# Gldc Glycine dehydrogenase (decarboxylating), mitochondrial, Mus musculus

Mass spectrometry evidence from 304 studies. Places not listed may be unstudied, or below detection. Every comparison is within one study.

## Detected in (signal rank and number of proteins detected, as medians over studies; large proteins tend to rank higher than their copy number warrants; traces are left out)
  gastruloids — #260 of 5000 (1 study)
  kidney tubules — #320 of 6100 (2 studies, 290 to 350)
  CGR8 cells — #380 of 6000 (1 study)
  retinal progenitor cells — #430 of 4700 (1 study)
  AML12 cells — #510 of 4100 (3 studies, 470 to 1500)
  pluripotent stem cells — #730 of 7000 (1 study)
  liver — #590 of 4500 (94 studies, middle half 390 to 940)
  blastocyst — #500 of 3100 (4 studies, 390 to 720)
  embryo — #900 of 5400 (2 studies, 650 to 1200)
  reprogrammed hepatocytes — #760 of 3800 (1 study)
  hepatocytes — #890 of 5300 (4 studies, 280 to 1900)
  spinal cord neural stem cells — #930 of 5400 (1 study)
  embryonic stem cells — #900 of 4900 (26 studies, middle half 720 to 1100)
  cortical cultures (Mus musculus with Human alphaherpesvirus 1) — #840 of 4100 (1 study)
  cortical cultures — #860 of 4200 (1 study)
  forebrain — #1200 of 7600 (1 study)
  kidney — #920 of 4600 (27 studies, middle half 610 to 1300)
  neural stem cells — #810 of 3600 (4 studies, 130 to 1900)
  primary hepatocytes — #1100 of 4900 (2 studies)
  spinal cord stem cell cultures — #1200 of 4900 (1 study)
  astrocytes — #1500 of 6800 (2 studies, 1000 to 1900)
  sperm — #1200 of 4200 (3 studies, 830 to 1200)
  kidney cortex — #800 of 1700 (2 studies, 650 to 950)
  posterior presomitic mesoderm — #1700 of 7400 (1 study)
  cortical astrocytes — #1700 of 6500 (1 study)
  morula — #1100 of 2400 (4 studies, 550 to 1600)
  head — #1600 of 5800 (1 study)
  hippocampal neurons — #1900 of 7300 (2 studies, 1600 to 2200)
  8-cell embryo — #1400 of 3900 (2 studies, 930 to 1900)
  NSC-34 cells — #1800 of 6300 (1 study)
  retina — #1800 of 6100 (5 studies, 1200 to 3400)
  lens — #1300 of 3200 (1 study)
  neocortex — #1700 of 5100 (1 study)
  glomerulus — #1900 of 6100 (3 studies, 1100 to 2500)
  embryonic cerebral cortex — #1900 of 6200 (2 studies, 1600 to 2200)
  embryo head — #2100 of 7400 (1 study)
  anterior presomitic mesoderm — #2200 of 7500 (1 study)
  nucleus accumbens — #1900 of 5400 (1 study)
  kidney (Mus musculus with Mouse kidney parvovirus) — #1200 of 2100 (1 study)
  cerebral cortex — #2200 of 6600 (9 studies, middle half 1900 to 3000)
  somites — #2300 of 7500 (1 study)
  cortical neurons (Mus musculus with West Nile virus) — #1900 of 4800 (1 study)
  corpus callosum — #2000 of 5100 (2 studies)
  hippocampal slice culture — #1200 of 1800 (1 study)
  brain endothelial cells — #2000 of 4900 (4 studies, 1800 to 3800)
  cortical GFP-negative cells — #2000 of 4700 (1 study)
  prefrontal cortex — #2200 of 5600 (4 studies, 1600 to 2500)
  brain — #2300 of 5900 (28 studies, middle half 1800 to 3400)
  cardiac endothelial cells — #1400 of 2100 (1 study)
  olfactory bulb — #1900 of 3600 (3 studies, 1800 to 2500)
  hippocampus — #2200 of 4700 (34 studies, middle half 1600 to 2700)
  mixed forebrain culture — #1900 of 3300 (1 study)
  cortico-hippocampal neurons — #2100 of 3800 (1 study)
  lens fiber cells — #1600 of 2400 (1 study)
  hippocampal graft (Homo sapiens with Mus musculus) — #3100 of 7600 (1 study)
  striatum — #2800 of 6100 (6 studies, 1900 to 3900)
  midbrain — #2600 of 5100 (1 study)
  cortical neurons — #2800 of 5500 (5 studies, 1800 to 2900)
  pancreatic cancer cells — #3300 of 7100 (1 study)
  neural retina — #3100 of 6200 (2 studies, 2300 to 4000)
  frontal cortex — #3000 of 5400 (2 studies, 2900 to 3000)
  cerebellum — #3300 of 6700 (4 studies, 2900 to 3900)
  cortex — #3400 of 5400 (2 studies, 2500 to 4200)
  spermatogonia — #3900 of 7300 (1 study)
  NIH-3T3 cells — #3900 of 6800 (1 study)
  primary neurons — #4600 of 9200 (1 study)
  thalamus — #4600 of 8800 (1 study)
  N9 microglia — #3900 of 6300 (1 study)
  stomach — #4600 of 7100 (1 study)
  hypothalamus — #4600 of 7100 (2 studies, 4400 to 4900)
  liver sinusoidal endothelial cells — #4500 of 6500 (1 study)

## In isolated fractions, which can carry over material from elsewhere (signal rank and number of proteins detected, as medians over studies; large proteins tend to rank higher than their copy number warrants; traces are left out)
  primary hepatocytes, insoluble fraction — #210 of 2200 (1 study)
  liver, mitochondria — #210 of 1600 (5 studies, 170 to 370)
  kidney, mitochondria — #240 of 1600 (1 study)
  liver, cytoplasm — #540 of 6600 (1 study)
  liver, extracellular vesicles — #250 of 1400 (1 study)
  embryonic stem cells, cytosol — #470 of 3300 (1 study)
  embryonic stem cells, nuclear extract — #510 of 3200 (2 studies, 160 to 860)
  kidney tubular epithelial cells, mitochondria — #340 of 1400 (1 study)
  kidney, extracted fraction — #460 of 2300 (1 study)
  liver, nuclear extract — #980 of 6500 (1 study)
  embryonic stem cells, nucleus — #900 of 5400 (2 studies, 830 to 970)
  cerebral cortex, synaptoneurosomes — #1200 of 8600 (1 study)
  retina, membranes — #850 of 4200 (1 study)
  frontal cortex, synaptosomes — #760 of 3000 (1 study)
  brain, mitochondria — #790 of 3100 (1 study)
  liver, membranes — #860 of 3500 (1 study)
  stem cells, chromatin — #1200 of 4300 (1 study)
  kidney, nuclear extract — #1600 of 7200 (1 study)
  hippocampus, synaptosomes — #1400 of 4800 (1 study)
  cerebral cortex, synaptosomes — #1400 of 4800 (1 study)

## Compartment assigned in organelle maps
  mitochondrion — cortical neurons, primary neurons, liver, E14TG2a cells

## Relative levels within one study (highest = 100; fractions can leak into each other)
  liver mitochondria 100, kidney mitochondria 12, brown adipose tissue mitochondria 2, heart mitochondria 1
  blastocyst 100, morula 53, 8-cell embryo 11, 4-cell embryo 8
  liver 100, kidney 31, brain 20
  kidney 100
  blastocyst 100, morula 42, 8-cell embryo 29, 4-cell embryo 10, down to late 1-cell embryo 2
  liver 100, kidney 39, brain 27
  liver 100, kidney 55, brain 38, stomach 24, down to subcutaneous white adipose tissue 22
  hippocampus 100, olfactory bulb 99, septum 86, frontal cortex 75, down to tectum 31

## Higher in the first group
  mouse oocytes and preimplantation embryos | 8-cell embryo vs 4-cell embryo | 2.8× (n=3)
  blastocysts from C57BL/6J female x PWK/PhJ male mice, cultured in vitro from 8-cell embryos vs full-grown oocytes of C57BL/6J female mice | blastocyst vs full-grown oocyte | quantified only in Blastocyst (n=2)
  brain of C57BL/6J mice | 4 weeks vs 1 week of age | 1.6× (n=9)
  primary CD4+ T cells from mice transduced with a Foxk1 vector vs primary CD4+ T cells from mice transduced with an empty vector | FOXK1 overexpression vs empty vector, both activated with CD3/CD28 for 48 h | 3.7× (n=4)
  primary CD4+ T cells from mice transduced with an empty vector | CD3/CD28 activation for 48 h vs non-stimulated, empty vector | quantified only in Control 48 h (n=4)
  mouse embryonic fibroblasts and early iPSC colonies during reprogramming with Yamanaka factors | CYLD-deficient vs wild-type, day 4 of reprogramming | 1.8× (n=3)
  cultured early preimplantation embryos of mice | cycloheximide (9 h) vs untreated (9 h) | 2.3× (n=2)
  mouse embryonic stem cells (E14TG2a) differentiated towards epiblast-like cells | 48 h of epiblast-like cell induction vs untreated | 2.1× (n=4)
  mouse embryonic stem cells (E14TG2a) differentiated towards epiblast-like cells | 72 h of epiblast-like cell induction vs untreated | 2.8× (n=4)
  mouse E14Tg2a embryonic stem cells | epiblast-like stem cells (72 h) vs 2iL ground state | 1.5× (n=3)
  mouse E14Tg2a embryonic stem cells | 2iL to serum/LIF for 3 days vs 2iL | 1.8× (n=3)
  mouse E14Tg2a embryonic stem cells | 2iL to serum/LIF for 7 days vs 2iL | 2.3× (n=3)
  mouse E14Tg2a embryonic stem cells | CHIR99021 only (PD0325901 withdrawn) for 3 days vs 2iL | 1.7× (n=3)
  mouse E14Tg2a embryonic stem cells | PD0325901 only (CHIR99021 withdrawn) for 3 days vs 2iL | 1.5× (n=3)
  female 1.8 XX mouse embryonic stem cells | XO vs XX wild type | 1.6× (n=6)
  mouse E14 embryonic stem cells cultured without feeders | hypoxia (2% O2, 7 days) vs normoxia (20% O2) | 1.6× (n=2)
  mouse CCE embryonic stem cells | Lsd1 knockout vs wild type | 1.8× (n=4)
  kidney of adult male C57Bl6 mice | 30% caloric restriction vs ad libitum feeding, both with vehicle | 1.7× (n=5)
  kidney of C57BL/6J mice | 4 weeks vs 1 week of age | 14× (n=10)
  kidney of adult mice | high-fat diet vs standard diet, in wild-type mice | 1.9× (n=4)
  kidney of wild-type mice | potassium-deficient diet vs normal diet | 1.6× (n=3)
  mitochondria isolated from liver of adult C3H/HeJ mice | DEN-induced tumor vs saline-treated liver | 1.9× (n=8)
  liver of LAP-tTA/tetO-MYC mice | MYC-driven hepatocellular carcinoma (MYC on) vs normal liver (MYC off) | 2.1× (n=9)
  liver of C57BL/6J mice | 4 weeks vs 1 week of age | 1.8× (n=10)
  livers of adult female mice after 24 h fasting | hepatocyte Tsc1 knockout with RagA GTP vs wild type | 1.4× (n=4)
  mouse oocytes and pre-implantation embryos, zona pellucida removed | morula vs 8-cell embryo | 4.6× (n=2)
  neural stem cells differentiated in culture from mouse E14 embryonic stem cells | Mettl9 knockout vs wild type | 2× (n=3)
  primary hepatocytes isolated from liver of adult male C57BL/6NTac mice and 2D-cultured vs liver of adult male C57BL/6NTac mice | 24 h 2D culture of primary hepatocytes vs whole liver | 3.2× (n=8)
  sorted male germ cells from mouse testis | early pachytene vs zygotene spermatocytes | 57× (n=3)

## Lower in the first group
  single pre-implantation mouse embryos | FOXO inhibitor vs none, both with L-carnitine under mTOR inhibitor for 5 days | 2.3× (n=5)
  mouse CCE embryonic stem cells | wild-type LSD1 rescue vs Lsd1 knockout | 1.4× (n=4)
  mouse embryonic stem cell-derived gastruloids | 72 h vs 0 h | 1.5× (n=3)
  mouse embryonic stem cell-derived gastruloids | 96 h vs 0 h | 1.5× (n=3)
  mouse embryonic stem cell-derived gastruloids | 120 h vs 0 h | 1.9× (n=3)
  kidney of adult mice | unilateral ureteral obstruction vs sham operation | quantified only in Sham (n=5)
  kidney of adult male C57BL/6 mice | sepsis-associated acute kidney injury vs sepsis without kidney injury, both 24 h after LPS | 1.6× (n=6)
  extracted fraction of kidneys from mice | Pkd1nl/nl vs wild type | 5.8× (n=4)
  kidney of mice with hepatocyte-specific Uox deletion and control mice | liver-specific Uox knockout vs control | 2.3× (n=6)
  liver of adult C57BL/6 mice | NRF1 knockout vs control | 2.2× (n=12)
  liver of adult Nr3c1 fl/fl mice | hepatocyte GR knockout vs GFP control, unfed at zeitgeber time 12 | 1.7× (n=6)
  liver of adult Nr3c1 fl/fl mice | hepatocyte GR knockout vs GFP control, fed at zeitgeber time 14 | 1.7× (n=5)
  liver of adult Nr3c1 fl/fl mice | hepatocyte GR knockout vs GFP control, fed at zeitgeber time 18 | 1.9× (n=6)
  liver of mice | advanced NASH (fibrotic) vs normal | 2.1× (n=8)
  cytoplasmic fraction of livers from 3-month-old C57BL/6 mice | p62 T352A knock-in vs p62 wild type, both with hepatocyte Atg7 knockout | 1.6×
  neocortex lysate of CD-1 mice | E15.5 vs E14 | 3.2× (n=3)

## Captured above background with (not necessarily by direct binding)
  anti-PROX1 and control IgG chromatin pull-downs from crosslinked nuclear extracts of liver of adult C57BL/6N mice | PROX1 pull-down vs control IgG | quantified only in PROX1 (n=4)

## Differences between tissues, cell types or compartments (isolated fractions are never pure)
  Mus musculus | cerebellum vs frontal cortex | 1.8× lower (n=8)
  FACS-sorted cells from mouse embryonic stem cell-derived gastruloids | BFP-positive vs reporter-negative cells | 1.9× higher (n=3)
  FACS-sorted cells from mouse embryonic stem cell-derived gastruloids | RFP-positive vs reporter-negative cells | 2.1× higher (n=3)
  Mus musculus mitochondria | kidney vs liver | 6.4× lower (n=5)
  Mus musculus | kidney vs brain | 1.6× higher (n=2)
  Mus musculus | kidney vs brain | 1.5× higher (n=2)
  Mus musculus nuclear extract | kidney vs liver, ZT4 | 1.9× lower (n=3)
  Mus musculus nuclear extract | kidney vs liver, ZT7 | 3.6× lower (n=3)
  Mus musculus mitochondria | liver vs heart | 120× higher (n=5)
  hepatocytes sorted by CD73 and E-cadherin from mouse liver | lobule layer 8 vs lobule layer 1 | 2200× higher (n=5)
  Mus musculus | liver vs brain | 5× higher (n=2)
  Mus musculus | liver vs brain | 3.7× higher (n=2)
  Mus musculus nuclear extract | lung vs liver, ZT7 | quantified only in Liver ZT7 (n=3)